Title: Ublcp1 – Ubiquitin-like domain-containing CTD phosphatase 1, Drosophila melanogaster

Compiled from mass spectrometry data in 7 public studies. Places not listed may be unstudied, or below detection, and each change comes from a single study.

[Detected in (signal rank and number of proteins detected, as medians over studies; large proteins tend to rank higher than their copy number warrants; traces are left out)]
prepupa | #1200 of 6900 (1 study)
preblastoderm embryo extract | #810 of 2500 (1 study)
larva | #1600 of 5000 (1 study)
head | #1900 of 5800 (2 studies, 800 to 3100)
S2R+ cells | #1700 of 4200 (1 study)
testis | #2400 of 5700 (1 study)

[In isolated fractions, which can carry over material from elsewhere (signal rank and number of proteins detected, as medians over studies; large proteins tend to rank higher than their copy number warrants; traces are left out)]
L2-4 cells, chromatin | #810 of 3400 (1 study)